## Signal recognition particle receptor subunit alpha, putative (PF3D7_1366600) in Plasmodium falciparum

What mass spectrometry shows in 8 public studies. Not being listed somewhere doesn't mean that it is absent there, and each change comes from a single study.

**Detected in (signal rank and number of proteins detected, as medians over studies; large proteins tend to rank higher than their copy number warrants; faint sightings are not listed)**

- gametocytes: no. 480 of 4300 (1 study)
- cultured cells: no. 760 of 3800 (2 studies, 590 to 930)
- stage V gametocytes: no. 840 of 2300 (1 study)
- asexual blood stage (Plasmodium falciparum with Homo sapiens): no. 1500 of 5900 (1 study)
- cultured cells (Plasmodium falciparum with Homo sapiens): no. 1400 of 2500 (1 study)

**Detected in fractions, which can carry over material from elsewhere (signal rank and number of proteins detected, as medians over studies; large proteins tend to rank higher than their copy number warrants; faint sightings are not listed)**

- gametocytes, 25-35% sucrose fraction: no. 470 of 1600 (1 study)

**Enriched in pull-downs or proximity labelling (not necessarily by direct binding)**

- streptavidin pull-downs from Plasmodium falciparum 3D7 blood-stage parasites expressing 2xFKBP-PfVAP and FRB-miniTurbo; rapalog-induced miniTurbo recruitment to PfVAP vs no rapalog: 3.8x (n=3)
- streptavidin pull-downs from Plasmodium falciparum PfPhIL1-BirA-GFP blood-stage parasites vs streptavidin pull-downs from Plasmodium falciparum 3D7 blood-stage parasites; PhIL1-BirA-GFP with biotin vs wild-type 3D7 with biotin: 6.9x (n=2)